Bacillus subtilis Glycine betaine transport ATP-binding protein OpuAA (opuAA) [P46920]

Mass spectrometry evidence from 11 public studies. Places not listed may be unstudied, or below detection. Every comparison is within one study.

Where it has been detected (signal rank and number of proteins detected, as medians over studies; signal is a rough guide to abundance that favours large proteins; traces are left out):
spores | #180 of 1500 (2 studies, 160 to 200)
pellicle biofilm | #270 of 2500 (1 study)
cultured cells | #310 of 1700 (6 studies, 220 to 430)
spores and germinating cells | #590 of 1500 (1 study)

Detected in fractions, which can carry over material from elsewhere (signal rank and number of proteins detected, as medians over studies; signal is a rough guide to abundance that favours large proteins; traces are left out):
cultured cells, cytosol | #230 of 1100 (1 study)
cultured cells, soluble fraction | #350 of 1700 (1 study)

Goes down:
3% ethanol (60 min) vs untreated, in stressosome deletion strain [Bacillus subtilis PY79 cells with clean deletion of rsbRA-rsbS and all other stressosome components]: 1.6x (n=3)
60 min at 54 °C vs before heat shock, wild type [Bacillus subtilis cultures grown in LB medium at 37 °C]: 2.2x (n=3)
transition phase vs late exponential phase, (p)ppGpp0 mutant [Bacillus subtilis 168 cells grown in LB]: 1.5x (n=4)